Title: Alad (Delta-aminolevulinic acid dehydratase), Mus musculus (entries 1 to 206 of 412)

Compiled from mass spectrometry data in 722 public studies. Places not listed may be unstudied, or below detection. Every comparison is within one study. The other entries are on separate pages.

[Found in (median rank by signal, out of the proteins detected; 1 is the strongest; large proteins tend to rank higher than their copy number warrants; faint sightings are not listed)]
hepatoma cells; #160 of 8600 (1 study)
kidney glomerulus; #230 of 8800 (1 study)
gonadal adipose tissue; #220 of 6400 (1 study)
reticulocytes; #130 of 2000 (1 study)
glomeruli; #460 of 9700 (1 study)
hepatocellular carcinoma tumor; #180 of 1100 (1 study)
cochlea; #230 of 1300 (1 study)
lens fiber cells; #320 of 2300 (1 study)
liver; #450 of 4500 (97 studies, middle half 360 to 620)
alveolar type 2 cells; #420 of 3700 (1 study)
rectus femoris muscle; #360 of 2700 (1 study)
heart infarct border zone; #380 of 2900 (1 study)
testis; #530 of 5500 (8 studies, middle half 320 to 760)
type II pneumocytes; #290 of 1600 (1 study)
spleen; #580 of 6100 (13 studies, middle half 350 to 1500)
bone marrow; #400 of 2600 (5 studies, 320 to 610)
LM3 cells; #620 of 5800 (1 study)
oocytes and preimplantation embryos; #420 of 2600 (1 study)
neuroblastoma tumor; #760 of 8200 (2 studies, 710 to 810)
C2C12 cells; #680 of 6100 (2 studies, 490 to 860)
preCFU-E bone marrow progenitors; #580 of 4400 (1 study)
C2C12 myoblasts; #370 of 1700 (1 study)
large intestine; #770 of 7300 (1 study)
subcutaneous white adipose tissue; #720 of 6100 (3 studies, 310 to 1300)
ovary; #790 of 6900 (2 studies, 420 to 1100)
MH22a cells; #760 of 6300 (1 study)
corpus callosum; #700 of 5100 (2 studies, 320 to 1100)
stomach; #860 of 7700 (3 studies, 470 to 1200)
small intestine; #720 of 5200 (3 studies, 290 to 1300)
proximal colon; #780 of 5900 (1 study)
sperm; #660 of 4200 (3 studies, 310 to 810)
pancreatic epithelial cells; #750 of 5400 (1 study)
Y1 cells; #610 of 3400 (1 study)
ileum; #660 of 3800 (2 studies, 400 to 930)
epididymal white adipose tissue; #750 of 4800 (5 studies, 490 to 1700)
distal colon; #850 of 6000 (1 study)
jejunum; #770 of 4500 (4 studies, 490 to 1400)
cortical thymic epithelial cells; #620 of 2900 (1 study)
oocytes; #610 of 2800 (4 studies, 420 to 1400)
peripheral nerve; #640 of 2900 (1 study)
kidney cortex; #480 of 1700 (1 study)
femur; #930 of 6200 (1 study)
colon (Mus musculus with Citrobacter rodentium); #820 of 4700 (1 study)
mesangial cells; #710 of 3500 (1 study)
saliva; #630 of 2700 (1 study)
lung; #920 of 5700 (19 studies, middle half 800 to 1200)
pelvis; #950 of 6100 (1 study)
sciatic nerve; #910 of 5500 (6 studies, 310 to 2100)
midbrain; #890 of 5100 (1 study)
glomerulus; #810 of 4200 (5 studies, 310 to 2500)
back skin; #750 of 3600 (1 study)
head; #950 of 5800 (1 study)
tear fluid; #450 of 1300 (2 studies, 420 to 480)
cone photoreceptors; #420 of 1100 (1 study)
adipose tissue; #1000 of 6500 (1 study)
kidney; #850 of 4600 (28 studies, middle half 550 to 1100)
right ventricle; #870 of 4800 (4 studies, 750 to 1200)
somites; #1100 of 7500 (1 study)
Ba/F3 cells; #900 of 4900 (3 studies, 550 to 940)
bEnd.3 cells; #940 of 5300 (2 studies, 830 to 1000)
calvaria; #870 of 4600 (1 study)
MEF cells; #920 of 5100 (1 study)
ascites; #500 of 1500 (2 studies, 380 to 620)
nucleus accumbens; #950 of 5400 (1 study)
spinal cord stem cell cultures; #1100 of 7700 (1 study)
forearm bone; #1000 of 6400 (1 study)
Hepa 1-6 cells; #1000 of 6100 (2 studies, 460 to 1600)
GT1-7 cells; #820 of 3700 (1 study)
small cell lung cancer cells; #1000 of 5700 (1 study)
liver endothelial cells; #870 of 4100 (1 study)
skeletal muscle fibers; #580 of 1800 (1 study)
blood plasma; #600 of 1900 (2 studies, 470 to 720)
anterior presomitic mesoderm; #1200 of 7500 (1 study)
kidney tubules; #1100 of 6100 (2 studies)
subcutaneous adipose tissue; #1100 of 6200 (2 studies, 1000 to 1200)
primary hepatocytes; #990 of 4900 (2 studies, 640 to 1300)
iKras PDAC cells; #1000 of 5100 (1 study)
neocortex; #1000 of 5100 (1 study)
visceral adipose tissue; #1100 of 6300 (2 studies, 800 to 1500)
soleus muscle; #930 of 4200 (7 studies, 350 to 1900)
morula; #710 of 2400 (4 studies, 500 to 1800)
posterior presomitic mesoderm; #1200 of 7400 (1 study)
preMegE bone marrow progenitors; #950 of 4200 (1 study)
pancreas; #1000 of 4800 (4 studies, 150 to 1400)
spermatogonia; #1100 of 5900 (2 studies, 590 to 1700)
heart; #910 of 3700 (29 studies, middle half 680 to 1100)
left ventricle; #1000 of 4700 (6 studies, 650 to 1300)
reprogrammed hepatocytes; #920 of 3800 (1 study)
brown adipose tissue; #920 of 3800 (12 studies, middle half 700 to 1100)
thymus; #1300 of 7800 (3 studies, 1200 to 2200)
granulosa cells; #860 of 3200 (1 study)
Neuro-2a cells; #1100 of 5200 (4 studies, 460 to 3900)
glomerular endothelial cells; #970 of 4000 (1 study)
germinal vesicle oocytes; #950 of 3800 (2 studies, 660 to 1200)
metaphase II oocytes; #630 of 1600 (1 study)
hepatocytes; #980 of 3900 (5 studies, 350 to 2400)
CLU177 cells; #1000 of 4100 (1 study)
NSC-34 cells; #1300 of 6300 (1 study)
lung fibroblasts; #1400 of 7100 (1 study)
left atrium; #1200 of 5300 (2 studies)
spermatocytes; #1400 of 7000 (1 study)
right atrium; #1200 of 5500 (2 studies)
LLC cells; #1200 of 5500 (1 study)
blood basophils; #1000 of 3700 (1 study)
cecum; #1100 of 4200 (1 study)
NIH-3T3 cells; #1100 of 4300 (9 studies, middle half 720 to 1400)
skin; #1300 of 5400 (2 studies, 1200 to 1300)
cortical cultures (Mus musculus with Human alphaherpesvirus 1); #1100 of 4100 (1 study)
N9 microglia; #1400 of 6300 (1 study)
podocytes; #1300 of 5500 (2 studies, 390 to 2200)
cerebral microvessels; #840 of 2300 (1 study)
activated B cells; #1600 of 7800 (2 studies, 1100 to 2000)
brain endothelial cells; #1200 of 4300 (5 studies, 850 to 1800)
natural killer cells; #1200 of 4600 (2 studies, 730 to 1700)
4-cell embryo; #660 of 1400 (3 studies, 410 to 1600)
cardiomyocytes; #760 of 1800 (3 studies, 750 to 840)
diaphragm; #1400 of 6100 (1 study)
prostate; #1000 of 3100 (2 studies, 880 to 1100)
cortical cultures; #1200 of 4200 (1 study)
intestinal organoids; #1200 of 4600 (3 studies, 730 to 1700)
embryo; #1400 of 5400 (2 studies, 1100 to 1700)
urine; #840 of 2000 (1 study)
embryonic cerebral cortex; #1500 of 6200 (2 studies, 1100 to 1900)
EpH4 cells; #820 of 1800 (1 study)
MPC3 cells; #980 of 2500 (1 study)
triceps brachii muscle; #890 of 2000 (1 study)
pancreatic islets; #1700 of 7200 (4 studies, 1500 to 2900)
hypothalamus; #1600 of 6000 (7 studies, 660 to 2300)
CD4+ T cells; #1700 of 7100 (7 studies, 830 to 4500)
retina; #1200 of 3800 (14 studies, middle half 980 to 1400)
mIMCD-3 cells; #1500 of 5100 (2 studies, 1300 to 1600)
gastrocnemius muscle; #1200 of 3400 (5 studies, 770 to 2700)
striatum; #1500 of 5700 (7 studies, 980 to 2100)
thoracic aorta; #1800 of 7900 (1 study)
cardiac outflow tract; #1600 of 6200 (1 study)
skeletal muscle; #1200 of 3600 (13 studies, middle half 1000 to 1700)
neural progenitor cells; #1400 of 4600 (2 studies, 1300 to 1500)
cytotoxic T cells; #1700 of 6600 (5 studies, 1500 to 1800)
Th2 cells; #1800 of 7200 (2 studies, 1200 to 2400)
lung tumor; #1500 of 5000 (2 studies, 520 to 2500)
intestinal epithelial cells; #1800 of 7300 (1 study)
neural retina; #1700 of 6200 (2 studies, 1600 to 1800)
retinal progenitor cells; #1500 of 4700 (1 study)
heart left ventricle; #1200 of 2900 (7 studies, 530 to 3000)
muscle; #1300 of 3500 (2 studies, 750 to 1800)
intestine; #1700 of 6000 (4 studies, 680 to 2400)
brainstem; #1600 of 5000 (2 studies, 830 to 2300)
cultured hippocampal neurons; #1500 of 4400 (1 study)
tibialis anterior muscle; #1100 of 2400 (2 studies, 1000 to 1200)
pancreatic cancer organoids; #1600 of 5100 (1 study)
olfactory bulb; #1300 of 3600 (3 studies, 1100 to 1400)
late 2-cell embryo; #1600 of 5200 (2 studies)
gonadal white adipocytes; #2000 of 7600 (1 study)
brain; #1700 of 5400 (37 studies, middle half 1200 to 2500)
colon; #1300 of 3400 (11 studies, middle half 880 to 1600)
cerebellum; #1400 of 3500 (12 studies, middle half 1300 to 1600)
AML12 cells; #1500 of 4100 (3 studies, 1100 to 1600)
E0771 cells; #1800 of 6000 (1 study)
blastocyst; #1600 of 4300 (4 studies, 830 to 2700)
cortex; #1500 of 4200 (3 studies, 1200 to 1700)
1-cell embryo; #1100 of 2000 (2 studies, 640 to 1500)
2-cell embryo; #1000 of 1800 (2 studies, 630 to 1400)
3T3-L1 adipocytes; #1300 of 3000 (1 study)
kidney medullary cells; #1600 of 4200 (1 study)
lung neutrophils; #1500 of 3800 (1 study)
CT26 cells; #1100 of 2100 (1 study)
C2C12 myotubes; #1500 of 3700 (4 studies, 900 to 3000)
mammary tumor cells; #1300 of 2800 (2 studies, 660 to 1900)
8-cell embryo; #1100 of 1900 (4 studies, 450 to 1600)
T cells; #1900 of 6100 (3 studies, 1400 to 2400)
forepaw; #1400 of 3500 (1 study)
spinal cord; #1400 of 3300 (5 studies, 710 to 2000)
primary neurons; #2400 of 9200 (1 study)
CD8+ T cells; #2000 of 6500 (14 studies, middle half 1500 to 2400)
cortical neurons (Mus musculus with West Nile virus); #1700 of 4800 (1 study)
MII oocytes; #1800 of 5200 (3 studies, 1600 to 2200)
lung adenocarcinoma cells; #1900 of 5500 (1 study)
thalamus; #2300 of 8800 (1 study)
Pfa1 cells; #1600 of 4100 (1 study)
full-grown oocytes; #1500 of 3400 (1 study)
hippocampus; #1700 of 4500 (36 studies, middle half 1300 to 1900)
cortical astrocytes; #2000 of 6500 (1 study)
pluripotent stem cells; #2100 of 7000 (1 study)
gastruloids; #1900 of 5000 (1 study)
aorta; #1700 of 4200 (2 studies, 560 to 2800)
blood progenitor cells; #2400 of 8300 (1 study)
submandibular gland; #1600 of 3900 (1 study)
small intestine epithelium; #1700 of 4200 (2 studies, 1600 to 1900)
KPK cells; #1600 of 3700 (1 study)
late 1-cell embryo; #2000 of 5200 (2 studies, 1800 to 2100)
round spermatids; #2100 of 6100 (2 studies, 1100 to 3100)
frontal cortex; #2000 of 5400 (2 studies, 1300 to 2700)
lymph node T cells; #2300 of 7000 (1 study)
lung tumor-derived cells; #1200 of 1800 (1 study)
cultured microglia; #2300 of 7000 (1 study)
RAW264.7 cells; #2000 of 5300 (3 studies, 1400 to 2300)
cerebral cortex; #1900 of 5000 (13 studies, middle half 1200 to 2200)
ventral tegmental area; #1600 of 3200 (1 study)
spleen B cells; #2100 of 5900 (2 studies, 2100 to 2200)
embryonic fibroblasts; #2200 of 6400 (21 studies, middle half 1900 to 2800)
B cells; #2200 of 6000 (3 studies, 1700 to 4400)
activated T cells; #1300 of 2300 (1 study)
dorsal root ganglion; #2500 of 7900 (3 studies, 2300 to 3200)
muscle stem cells; #2200 of 5900 (2 studies, 2100 to 2200)
motor cortex; #1300 of 2100 (1 study)
skin fibroblasts; #2100 of 5400 (1 study)